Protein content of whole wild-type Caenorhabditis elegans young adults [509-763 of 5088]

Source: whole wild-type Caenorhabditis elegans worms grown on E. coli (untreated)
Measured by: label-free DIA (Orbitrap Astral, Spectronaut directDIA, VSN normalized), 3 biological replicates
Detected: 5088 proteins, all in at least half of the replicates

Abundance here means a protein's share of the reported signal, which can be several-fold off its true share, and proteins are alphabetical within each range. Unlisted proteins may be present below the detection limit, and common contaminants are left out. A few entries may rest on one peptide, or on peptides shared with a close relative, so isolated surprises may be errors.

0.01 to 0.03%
symbol	name
aagr-2	P-type domain-containing protein
aass-1	Saccharopine dehydrogenase
abcf-1	ABC transporter domain-containing protein
acbp-3	Acyl-CoA-binding protein homolog 3
acdh-3	Short/branched chain specific acyl-CoA dehydrogenase, mitochondrial
acdh-8	medium-chain acyl-CoA dehydrogenase
acly-2	ATP-citrate synthase
acs-13	Long-chain-fatty-acid--CoA ligase
acs-4	long-chain-fatty-acid--CoA ligase
adh-1	Alcohol dehydrogenase 1
adh-5	Alcohol dehydrogenase class-3
ajm-1	Apical junction molecule ajm-1
alh-4	Aldehyde dehydrogenase
alh-6	Multifunctional fusion protein
alp-1	PDZ and LIM domain protein Zasp
alx-1	Apoptosis-linked gene 2-interacting protein X 1
aly-1	Chromatin target of PRMT1 protein C-terminal domain-containing protein
asp-13	Peptidase A1 domain-containing protein
asp-5	Peptidase A1 domain-containing protein
asp-6	Aspartic protease 6
atn-1	Alpha-actinin, sarcomeric
azyx-1	Alternative N-terminal open reading frame of ZYX-1
B0250.5	Probable 3-hydroxyisobutyrate dehydrogenase, mitochondrial
bckd-1A	2-oxoisovalerate dehydrogenase subunit alpha, mitochondrial
C06A6.4	N-acyl-aliphatic-L-amino acid amidohydrolase
C14F11.4	AIP3 domain-containing protein
C18B2.3	Uncharacterized protein
C18B2.5	G domain-containing protein
C30G12.2	DeHydrogenases, Short chain
C53A5.9	Kelch repeat protein
cars-1	Cysteine--tRNA ligase, cytoplasmic
cas-1	C-CAP/cofactor C-like domain-containing protein
cdc-37	Probable Hsp90 co-chaperone cdc37
cdc-48.1	Transitional endoplasmic reticulum ATPase homolog 1
CELE_F20G2.2	DeHydrogenases, Short chain
CELE_F32B5.1	arginine kinase
CELE_F36A2.7	Cytochrome c oxidase subunit 4
CELE_F49E2.5	Nucleolar protein 16
CELE_F52A8.1	Uncharacterized protein
CELE_F54E12.2	Transcription termination factor 2
CELE_F59B1.2	Secreted protein
CELE_K07E3.4	formate--tetrahydrofolate ligase
CELE_K12C11.1	Xaa-Pro dipeptidase
CELE_R04F11.2	ATP synthase subunit e, mitochondrial
CELE_R102.2	DUF4440 domain-containing protein
CELE_R13H4.2	Uncharacterized protein
CELE_R31.2	ANK_REP_REGION domain-containing protein
CELE_T02D1.8	DUF4440 domain-containing protein
CELE_T09B4.8	Alanine--glyoxylate aminotransferase 2, mitochondrial
CELE_T13F3.6	DUF19 domain-containing protein
CELE_T19B10.2	DUF19 domain-containing protein
CELE_VF13D12L.3	Malate dehydrogenase
CELE_W01F3.2	Uncharacterized protein
CELE_Y54E5A.5	Polysaccharide biosynthesis domain-containing protein
CELE_Y55F3AM.13	FH2 domain-containing protein
CELE_Y69E1A.5	Phosphatidylethanolamine-binding protein
CELE_ZK1307.8	Glucosidase 2 subunit beta
CELE_ZK1320.9	Acetyl-CoA hydrolase
CELE_ZK813.3	FIP (Fungus-Induced Protein) Related
cgh-1	ATP-dependent RNA helicase cgh-1
chch-3	MICOS complex subunit MIC19
chdp-1	Calponin homology domain-containing protein
cisd-1	CDGSH iron-sulfur domain-containing protein 2 homologue
clec-87	C-type lectin domain-containing protein 87
clp-1	Calpain clp-1
copb-2	Probable coatomer subunit beta'
copz-1	Probable coatomer subunit zeta
cpg-1	Chondroitin proteoglycan 1
cpi-2	Cystatin cpi-2
cpt-2	Calponin-homology (CH) domain-containing protein
cpz-1	Cathepsin Z-1
csq-1	Calsequestrin
ctps-1	CTP synthase
cyn-1	Peptidyl-prolyl cis-trans isomerase 1
cysl-3	Cysteine synthase 3
deb-1	Vinculin
decr-1.3	Probable 2,4-dienoyl-CoA reductase 3 [(3E)-enoyl-CoA-producing]
dlc-1	Dynein light chain 1, cytoplasmic
dlst-1	Dihydrolipoyllysine-residue succinyltransferase component of 2-oxoglutarate dehydrogenase complex, mitochondrial
dnj-13	J domain-containing protein
dnpp-1	Aspartyl aminopeptidase
dpf-4	Peptidase S9 prolyl oligopeptidase catalytic domain-containing protein
dpyd-1	Dihydropyrimidine dehydrogenase [NADP(+)]
dyn-1	Dynamin
egl-45	Eukaryotic translation initiation factor 3 subunit A
eif-2A	Eukaryotic translation initiation factor 2A
eif-2gamma	protein-synthesizing GTPase
eif-3.B	Eukaryotic translation initiation factor 3 subunit B
eif-3.C	Eukaryotic translation initiation factor 3 subunit C
eif-3.D	Eukaryotic translation initiation factor 3 subunit D
eif-3.G	Eukaryotic translation initiation factor 3 subunit G
eif-3.I	Eukaryotic translation initiation factor 3 subunit I
F33H2.3	Acidic leucine-rich nuclear phosphoprotein 32-related protein 1
F40A3.3	Phosphatidylethanolamine-binding protein homolog F40A3.3
famh-136	FAM161 homolog famh-136
fasn-1	Fatty acid synthase
fau-1	Ubiquitin-like domain-containing protein
gars-1	Glycine--tRNA ligase
gcsh-1	Glycine cleavage system H protein
gei-15	GEX Interacting protein
gfat-2	glutamine--fructose-6-phosphate transaminase (isomerizing)
gfm-1	Elongation factor G, mitochondrial
gld-1	Female germline-specific tumor suppressor gld-1
gldc-1	Glycine cleavage system P protein
goa-1	Guanine nucleotide-binding protein G(o) subunit alpha
gpb-1	Guanine nucleotide-binding protein subunit beta-1
gpdh-2	Probable glycerol-3-phosphate dehydrogenase 2
gpi-1	Glucose-6-phosphate isomerase
grd-5	Ground-like domain-containing protein
gsp-1	Serine/threonine-protein phosphatase PP1-alpha
gsp-2	Serine/threonine-protein phosphatase PP1-beta
gst-26	Glutathione S-Transferase
gst-27	Glutathione S-Transferase
gsy-1	Glycogen [starch] synthase
hacl-1	2-hydroxyacyl-CoA lyase
hars-1	Histidine--tRNA ligase
hmg-12	High mobility group protein hmg-12
hprt-1	Hypoxanthine phosphoribosyltransferase
hsp-110	Heat shock protein 110
hsp-12.2	Heat shock protein Hsp-12.2
hsp-43	SHSP domain-containing protein
iars-1	Isoleucine--tRNA ligase, cytoplasmic
ife-2	Eukaryotic translation initiation factor 4E-2
ife-3	Eukaryotic translation initiation factor 4E-3
ifet-1	Translational repressor ifet-1
iff-2	Eukaryotic translation initiation factor 5A-2
ins-18	Ceinsulin-1
ipgm-1	2,3-bisphosphoglycerate-independent phosphoglycerate mutase
ketn-1	Kettin homolog
lap-1	Leucine aminopeptidase 1
larp-1	La-related protein 1
lbp-5	Fatty acid-binding protein homolog 5
lbp-7	Fatty acid-binding protein homolog 7
ldh-1	L-lactate dehydrogenase
ldp-1	Lipid droplet localized protein
let-70	Ubiquitin-conjugating enzyme E2 2
let-721	Electron transfer flavoprotein-ubiquinone oxidoreductase, mitochondrial
lin-53	Probable histone-binding protein lin-53
lmp-1	LAMP family protein lmp-1
lpd-5	NADH dehydrogenase [ubiquinone] iron-sulfur protein 4, mitochondrial
lsm-3	U6 snRNA-associated Sm-like protein LSm3
lsm-7	Sm domain-containing protein
lys-4	LYSozyme
maoc-1	MaoC-like domain-containing protein
maph-1.1	Microtubule-associated protein homolog maph-1.1
mcm-3	DNA replication licensing factor MCM3
mcm-7	DNA replication licensing factor MCM7
men-1	Malic enzyme
mig-6	Papilin
mlc-5	Myosin-2 essential light chain
moma-1	MICOS complex subunit MIC27
msp-3	Major sperm protein 3
nars-1	Asparagine--tRNA ligase, cytoplasmic
ndua-1	NADH dehydrogenase [ubiquinone] 1 alpha subcomplex subunit 1
ndua-8	NADH dehydrogenase [ubiquinone] 1 alpha subcomplex subunit 8
ndub-11	NADH dehydrogenase [ubiquinone] 1 beta subcomplex subunit 11, mitochondrial
nduf-11	Complex I-B14.7
nduf-7	Probable NADH dehydrogenase [ubiquinone] iron-sulfur protein 7, mitochondrial
nex-3	Annexin
nifk-1	RRM domain-containing protein
nmy-1	Myosin-11
nola-3	Putative H/ACA ribonucleoprotein complex subunit 3
nova-1	K Homology domain-containing protein
npp-21	TPR_MLP1_2 domain-containing protein
npp-9	Nuclear Pore complex Protein
nrfl-1	Na(+)/H(+) exchange regulatory cofactor-like protein nrfl-1
nud-1	Nuclear migration protein nudC
nuo-1	NADH dehydrogenase [ubiquinone] flavoprotein 1, mitochondrial
ogdh-1	2-oxoglutarate dehydrogenase, mitochondrial
ostb-1	Dolichyl-diphosphooligosaccharide--protein glycosyltransferase 48 kDa subunit
oxy-5	Uncharacterized protein
paa-1	Probable serine/threonine-protein phosphatase PP2A regulatory subunit
pars-1	proline--tRNA ligase
pbs-3	Proteasome subunit beta type-3
pbs-4	Proteasome subunit beta type-2
pbs-7	Proteasome subunit beta
pcca-1	Propionyl-CoA carboxylase alpha chain, mitochondrial
pcn-1	Proliferating cell nuclear antigen
pfd-6	Probable prefoldin subunit 6
pfn-3	Profilin-3
pgm-2	Phosphoglucomutase-2
pgm-3	Phosphoacetylglucosamine mutase
plin-1	Perilipin-1 homolog
pod-1	Coronin-7
pqn-52	DUF1080 domain-containing protein
prps-1	Ribose-phosphate pyrophosphokinase 2
qars-1	Probable glutamine--tRNA ligase
ran-3	Regulator of chromosome condensation
ran-4	Probable nuclear transport factor 2
ribo-1	Dolichyl-diphosphooligosaccharide--protein glycosyltransferase subunit 1
rme-1	Dynamin-type G domain-containing protein
rml-1	UTP--glucose-1-phosphate uridylyltransferase
rnr-1	Ribonucleoside-diphosphate reductase large subunit
rpa-1	Probable replication factor A 73 kDa subunit
rpia-1	Probable-ribose 5-phosphate isomerase
rpn-2	26S proteasome non-ATPase regulatory subunit 1
rpn-3	26S proteasome non-ATPase regulatory subunit 3
rpn-9	26S proteasome non-ATPase regulatory subunit 13
rpt-1	26S proteasome regulatory subunit 7
rpt-2	Probable 26S proteasome regulatory subunit 4
rsp-1	Probable splicing factor, arginine/serine-rich 1
rsp-4	Probable splicing factor, arginine/serine-rich 4
ruvb-1	RuvB-like 1
sax-7	Neuroglian
sdha-2	Succinate dehydrogenase [ubiquinone] flavoprotein subunit, mitochondrial
sdhb-1	Succinate dehydrogenase [ubiquinone] iron-sulfur subunit, mitochondrial
sec-61.a	Translocon Sec61/SecY plug domain-containing protein
sec-61.G	Protein transport protein Sec61 subunit gamma
snr-6	Probable small nuclear ribonucleoprotein E
snx-3	PX domain-containing protein
sodh-2	Alcohol dehydrogenase 2
spc-1	Spectrin alpha chain
spr-2	Suppressor of presenilin-2
sqv-4	UDP-glucose 6-dehydrogenase
srp-7	Serpin domain-containing protein
ssp-19/ssp-10	Sperm-specific class P protein 19
stl-1	Stomatin-like protein stl-1
sucg-1	Succinate--CoA ligase [GDP-forming] subunit beta, mitochondrial
sup-46	RRM domain-containing protein
swsn-3	HMG box domain-containing protein
tag-18	Uncharacterized protein
tbb-1	Tubulin beta chain
tni-3	Troponin I 3
tomm-20	Mitochondrial import receptor subunit TOM20 homolog
top-2	DNA topoisomerase 2 top-2
tost-1	Protein tost-1
tpp-2	Tripeptidyl-peptidase 2
trap-4	Translocon-associated protein subunit delta
trx-4	Thioredoxin
tth-1	Thymosin beta
ttr-24	TransThyretin-Related family domain
ttr-48	Transthyretin-like family protein
txdc-12.2	Thioredoxin domain-containing protein
ubc-18	Ubiquitin-conjugating enzyme E2 ubc-18
ubc-20	E2 ubiquitin-conjugating enzyme
ubh-4	Ubiquitin carboxyl-terminal hydrolase ubh-4
ubql-1	Ubiquilin
ubxn-1	UBX domain-containing protein 1
ucr-2.2	Peptidase M16 N-terminal domain-containing protein
ucr-2.3	Peptidase M16 N-terminal domain-containing protein
ufm-1	Ubiquitin-fold modifier 1
ule-3	Uterine Lumin Expressed/locailized
ule-5	Uterine Lumin Expressed/locailized
unc-22	Twitchin
unc-70	Spectrin beta chain
unc-78	Actin-interacting protein 1
unc-95	LIM domain-containing protein unc-95
usp-14	Ubiquitin carboxyl-terminal hydrolase 14
vab-10	Microtubule-actin cross-linking factor 1
vbh-1	RNA helicase
vha-14	V-type proton ATPase subunit D
vha-16	V-type proton ATPase subunit
vha-2	V-type proton ATPase 16 kDa proteolipid subunit c 2
wdr-4	tRNA (guanine-N(7)-)-methyltransferase non-catalytic subunit
ZK1307.1	Uncharacterized protein ZK1307.1